Whole-cell proteome of mouse KPK lung cancer cells with Slc33a1 knockout and Slc33a1 cDNA add-back (rows 1–365 of 3652)

KPK cells are a mouse lung cancer cell line. Here a Slc33a1 knockout clone was given back Slc33a1 cDNA, restoring the gene, and whole-cell lysates were profiled by TMT-labelled proteomics. SLC33A1 is an endoplasmic reticulum membrane transporter, long known for moving acetyl-CoA into the ER and proposed in this study to export oxidized glutathione from the ER.

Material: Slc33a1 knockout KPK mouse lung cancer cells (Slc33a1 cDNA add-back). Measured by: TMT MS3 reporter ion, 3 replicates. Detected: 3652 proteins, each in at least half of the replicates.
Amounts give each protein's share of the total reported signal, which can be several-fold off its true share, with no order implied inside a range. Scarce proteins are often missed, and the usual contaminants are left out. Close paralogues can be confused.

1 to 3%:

| gene name | accession |
| --- | --- |
| Ahnak | E9Q616 |

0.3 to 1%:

| gene name | protein id |
| --- | --- |
| Dync1h1 | Q9JHU4 |
| Eef1a1 | P10126 |
| Eef2 | P58252 |
| Eno1 | P17182 |
| Ezr | P26040 |
| Flna | Q8BTM8 |
| Flnb | Q80X90 |
| Hsp90ab1 | P11499 |
| Hspa4 | Q3U2G2 |
| Hspa8 | P63017 |
| Hspa9 | P38647 |
| Hspd1 | P63038 |
| Iqgap1 | Q9JKF1 |
| Krt8 | P11679 |
| Myh9 | Q8VDD5 |
| Myof | A0A286YDF5 |
| Ncl | P09405 |
| P4hb | P09103 |
| Pkm | P52480 |
| Plec | Q9QXS1 |
| Rrbp1 | A2AVJ7 |

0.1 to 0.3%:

| gene | accession |
| --- | --- |
| Aars1 | Q8BGQ7 |
| Abcf2 | Q99LE6 |
| Acly | Q91V92 |
| Aco2 | Q99KI0 |
| Actn1 | Q7TPR4 |
| Ahcy | P50247 |
| Ahnak2 | F7DBB3 |
| Aifm1 | Q9Z0X1 |
| Ak3 | Q9WTP7 |
| Aldh2 | P47738 |
| Aldoa | A6ZI44 |
| Anxa1 | P10107 |
| Anxa2 | P07356 |
| Anxa4 | P97429 |
| Anxa5 | P48036 |
| Atp1a1 | Q8VDN2 |
| Atp2a2 | O55143 |
| Atp5f1a | Q03265 |
| Atp5f1b | P56480 |
| Basp1 | Q91XV3 |
| Cald1 | E9QA15 |
| Calr | P14211 |
| Canx | P35564 |
| Cct2 | P80314 |
| Cct3 | P80318 |
| Cct4 | P80315 |
| Cct6a | P80317 |
| Cct8 | P42932 |
| Cfl1 | P18760 |
| Chd4 | E9QAS4 |
| Ckap5 | A2AGT5 |
| Cltc | Q5SXR6 |
| Clu | Q06890 |
| Cs | Q9CZU6 |
| Cse1l | Q9ERK4 |
| Ctnna1 | P26231 |
| Ddx21 | Q9JIK5 |
| Ddx5 | Q8BTS0 |
| Eef1g | Q9D8N0 |
| Ehd1 | Q9WVK4 |
| Eif2s2 | Q99L45 |
| Eif2s3x | Q9Z0N1 |
| Eif3a | P23116 |
| Eif3b | Q8JZQ9 |
| Eif4g1 | Q6NZJ6 |
| Eif5a | P63242 |
| Eif5b | Q05D44 |
| Eprs1 | Q8CGC7 |
| Fasn | P19096 |
| Ganab | Q8BHN3 |
| Gapdh | A0A0A0MQF6 |
| Glud1 | P26443 |
| Got2 | P05202 |
| Hadha | Q8BMS1 |
| Hdlbp | Q8VDJ3 |
| Hk2 | O08528 |
| Hnrnpk | B2M1R6 |
| Hnrnpu | Q8VEK3 |
| Hsp90aa1 | P07901 |
| Hsp90b1 | P08113 |
| Hspa5 | P20029 |
| Hsph1 | Q61699 |
| Hyou1 | Q9JKR6 |
| Idh2 | P54071 |
| Immt | Q8CAQ8 |
| Itgb1 | P09055 |
| Kars | Q8R2P8 |
| Khsrp | Q3U0V1 |
| Kpnb1 | P70168 |
| Ktn1 | F8VQC7 |
| Ldha | A0A1B0GSX0 |
| Lmna | P48678 |
| Lonp1 | Q8CGK3 |
| Lrpprc | Q6PB66 |
| Lrrc59 | Q922Q8 |
| Map1b | P14873 |
| Map4 | P27546 |
| Mcm3 | P25206 |
| Mcm7 | Q61881 |
| Mdh2 | P08249 |
| Msn | P26041 |
| Mthfd1 | Q922D8 |
| Mthfd1l | Q3V3R1 |
| Mybbp1a | Q7TPV4 |
| Npepps | Q11011 |
| Npm1 | Q61937 |
| Pa2g4 | P50580 |
| Pabpc1 | P29341 |
| Parp1 | Q921K2 |
| Pcna | P17918 |
| Pdia3 | P27773 |
| Pdia4 | A0A0R4J0Z1 |
| Pdia6 | Q3TML0 |
| Pgam1 | Q9DBJ1 |
| Pgd | Q9DCD0 |
| Pgk1 | P09411 |
| Pitrm1 | Q8K411 |
| Pls3 | B1AX58 |
| Ppia | P17742 |
| Ppid | Q9CR16 |
| Ppp2r1a | Q76MZ3 |
| Prdx1 | P35700 |
| Prdx5 | P99029 |
| Prmt1 | Q9JIF0 |
| Prxl2a | Q3U125 |
| Psap | Q8BFQ1 |
| Psat1 | Q99K85 |
| Psmc2 | Q8BVQ9 |
| Psmd1 | Q3TXS7 |
| Psmd3 | P14685 |
| Rack1 | P68040 |
| Ranbp2 | Q9ERU9 |
| Rpl10a | Q5XJF6 |
| Rpl23a | P62751 |
| Rpl6 | P47911 |
| Rpl7 | P14148 |
| Rplp0 | P14869 |
| Rplp2 | P99027 |
| Rps17 | P63276 |
| Rps2 | P25444 |
| Rps3 | P62908 |
| Rps3a | P97351 |
| Rtn4 | Q99P72 |
| Ruvbl1 | P60122 |
| Serbp1 | Q9CY58 |
| Set | Q9EQU5 |
| Shmt2 | Q9CZN7 |
| Slc12a2 | E9QM38 |
| Slc25a4 | P48962 |
| Slc3a2 | P10852 |
| Snd1 | Q78PY7 |
| Sptan1 | P16546 |
| Sptbn1 | Q62261 |
| Ssb | P32067 |
| Stip1 | Q60864 |
| Tcof1 | H3BL37 |
| Tcp1 | P11983 |
| Tfrc | Q62351 |
| Tjp2 | Q9Z0U1 |
| Tkt | P40142 |
| Tln1 | P26039 |
| Tpi1 | P17751 |
| Tpm1 | E9Q450 |
| Tpp2 | Q64514 |
| Tpr | F6ZDS4 |
| Trim28 | Q62318 |
| Tuba1a | P68369 |
| Tubb5 | P99024 |
| Tufm | Q8BFR5 |
| Uba1 | Q02053 |
| Utrn | E9Q6R7 |
| Vars1 | Q9Z1Q9 |
| Vcl | Q64727 |
| Vcp | Q01853 |
| Vdac1 | Q60932 |
| Vdac2 | Q60930 |
| Xpo1 | Q6P5F9 |
| Xrn2 | Q9DBR1 |
| Ywhaz | P63101 |

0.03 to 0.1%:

| gene | protein id |
| --- | --- |
| Abcf1 | Q6P542 |
| Acaa1a | Q921H8 |
| Acadvl | P50544 |
| Acat1 | Q8QZT1 |
| Acsl4 | Q9QUJ7 |
| Actn4 | P57780 |
| Afg3l2 | Q8JZQ2 |
| Ak2 | Q9WTP6 |
| Alcam | Q61490 |
| Aldh18a1 | Q9Z110 |
| Aldh3a1 | P47739 |
| Anxa3 | O35639 |
| Ap2b1 | Q9DBG3 |
| Api5 | O35841 |
| Arcn1 | Q5XJY5 |
| Arf6 | P62331 |
| Atic | Q9CWJ9 |
| Atl3 | Q91YH5 |
| Atp5c1 | A2AKU9 |
| C1qbp | Q8R5L1 |
| Cad | B2RQC6 |
| Cand1 | Q6ZQ38 |
| Cap1 | P40124 |
| Cat | P24270 |
| Cct5 | P80316 |
| Cct7 | P80313 |
| Cdc37 | Q61081 |
| Cdc42 | P60766 |
| Cdh1 | A0A0R4IZW5 |
| Ckap4 | Q8BMK4 |
| Copa | F8WHL2 |
| Copb1 | Q9JIF7 |
| Copg1 | Q9QZE5 |
| Coro1b | Q9WUM3 |
| Ctnnb1 | Q02248 |
| Ctnnd1 | E9Q8Z8 |
| Ctps1 | P70698 |
| Ctsd | P18242 |
| Ddost | O54734 |
| Dhx15 | O35286 |
| Dld | O08749 |
| Dnmt1 | P13864 |
| Dstn | Q9R0P5 |
| Eea1 | Q8BL66 |
| Eef1b | O70251 |
| Eef1d | A0A0R4J1E2 |
| Ehd4 | Q9EQP2 |
| Eif2a | Q8BJW6 |
| Eif3c | Q8R1B4 |
| Eif3e | P60229 |
| Eif3j2 | Q66JS6 |
| Eif3l | Q8QZY1 |
| Eif4a1 | P60843 |
| Eif4g2 | G3XA17 |
| Epb41l2 | O70318 |
| Epha2 | Q03145 |
| Etfdh | Q921G7 |
| Farsb | Q9WUA2 |
| Fh | P97807 |
| Fkbp4 | P30416 |
| Flnc | Q8VHX6 |
| Fubp1 | Q3TUE1 |
| Gars1 | Q9CZD3 |
| Gart | Q64737 |
| Gcn1 | E9PVA8 |
| Gfm1 | Q8K0D5 |
| Gm20390 | E9PZF0 |
| Gm45713 | A0A1B0GS68 |
| Gmps | Q3THK7 |
| Gpd2 | A2AQR0 |
| Grpel1 | Q99LP6 |
| Hcfc1 | Q61191 |
| Hnrnpab | Q99020 |
| Hsd17b10 | Q99N15 |
| Hsd17b4 | P51660 |
| Hspa4l | P48722 |
| Hspe1 | Q64433 |
| Iars1 | Q8BU30 |
| Ide | F6RPJ9 |
| Idh3b | Q91VA7 |
| Igf2bp1 | O88477 |
| Ilf3 | A0A1L1STE4 |
| Inf2 | E9QLA5 |
| Ivd | Q9JHI5 |
| Kif5b | Q61768 |
| Lamb1 | E9QN70 |
| Lars1 | Q8BMJ2 |
| Lgals1 | P16045 |
| Lmnb1 | P14733 |
| Lrrfip1 | Q3UZ39 |
| Mcm2 | P97310 |
| Mcm4 | P49717 |
| Mcm5 | P49718 |
| Mcm6 | P97311 |
| Mrpl12 | Q9DB15 |
| Msh6 | P54276 |
| Mtdh | Q80WJ7 |
| Naa50 | Q6PGB6 |
| Nap1l1 | P28656 |
| Nmt1 | O70310 |
| Nolc1 | A0A286YDV7 |
| Nsfl1c | Q9CZ44 |
| Nsun2 | Q1HFZ0 |
| Nudc | O35685 |
| Ogdh | Q60597 |
| Ogt | Q8CGY8 |
| Otub1 | Q7TQI3 |
| Oxct1 | Q9D0K2 |
| Pcbp1 | P60335 |
| Pds5a | E9QPI5 |
| Pfn1 | P62962 |
| Phb1 | P67778 |
| Phb2 | O35129 |
| Phgdh | Q61753 |
| Pmpca | Q9DC61 |
| Por | P37040 |
| Ppa1 | Q9D819 |
| Ppib | P24369 |
| Prdx6 | O08709 |
| Prep | Q9QUR6 |
| Prkcsh | O08795 |
| Prrc2c | Q3TLH4 |
| Psip1 | Q99JF8 |
| Psma7 | Q9Z2U0 |
| Psmc1 | P62192 |
| Psmc3 | O88685 |
| Psmc5 | P62196 |
| Psmc6 | P62334 |
| Psmd11 | Q8BG32 |
| Psmd2 | Q8VDM4 |
| Ptbp1 | P17225 |
| Ptcd3 | Q14C51 |
| Ptgs2 | Q05769 |
| Pycr2 | Q922Q4 |
| Rab11b | P46638 |
| Rab1a | P62821 |
| Rab7a | P51150 |
| Rad23b | P54728 |
| Rangap1 | P46061 |
| Rbbp7 | Q60973 |
| Rdx | P26043 |
| Rpl10 | Q6ZWV3 |
| Rpl12 | P35979 |
| Rpl18a | A0A1D5RM85 |
| Rpl19 | P84099 |
| Rpl21 | O09167 |
| Rpl24 | Q8BP67 |
| Rpl3 | P27659 |
| Rpl4 | Q9D8E6 |
| Rpl5 | P47962 |
| Rpl7a | P12970 |
| Rpl9-ps6 | A0A140T8T4 |
| Rpn1 | Q91YQ5 |
| Rpn2 | Q9DBG6 |
| Rps10 | P63325 |
| Rps20 | P60867 |
| Rps25 | P62852 |
| Rps4x | P62702 |
| Rps7 | P62082 |
| Rps9 | Q6ZWN5 |
| Rpsa | P14206 |
| Ruvbl2 | Q9WTM5 |
| Serpinb6a | F8WIV2 |
| Sf3b1 | G5E866 |
| Sf3b2 | Q3UJB0 |
| Sf3b3 | Q921M3 |
| Smarcc1 | P97496 |
| Smc1a | Q9CU62 |
| Smc2 | Q8CG48 |
| Smchd1 | Q6P5D8 |
| Sucla2 | Q9Z2I9 |
| Syncrip | Q7TMK9 |
| Taldo1 | A0A1B0GR11 |
| Tardbp | Q921F2 |
| Tjp1 | B9EHJ3 |
| Top2a | Q01320 |
| Tuba4a | A0A0A0MQA5 |
| Tubb4b | P68372 |
| Txn | P10639 |
| Ugdh | O70475 |
| Uggt1 | Q6P5E4 |
| Vat1 | Q62465 |
| Ybx1 | P62960 |
| Ywhab | Q9CQV8 |

The most abundant proteins are the usual mix for cultured carcinoma cells: cytoskeletal and scaffold proteins (AHNAK, non-muscle myosin, filamins, plectin), chaperones (HSP60, HSP90, HSC70) and glycolytic enzymes. The epithelial keratin 8 ranks high, and ER folding proteins such as protein disulfide-isomerase, BiP and calreticulin are prominent.